Drosophila melanogaster LManIII Alpha-mannosidase

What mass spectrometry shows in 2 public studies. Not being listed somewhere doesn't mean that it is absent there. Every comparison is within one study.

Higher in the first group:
  whole third instar Drosophila melanogaster larvae; heterozygous dilp1 mutation vs mtDNA mutator alone: 3.7-fold (n=4)

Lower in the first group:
  dissected guts of adult male Drosophila melanogaster; P. entomophila infection (6 h) vs uninfected: 2.4-fold (n=5)
  dissected guts of adult male Drosophila melanogaster; P. entomophila infection (16 h) vs uninfected: 3.8-fold (n=5)
  dissected guts of adult female Drosophila melanogaster; P. entomophila infection (16 h) vs uninfected: 12-fold (n=5)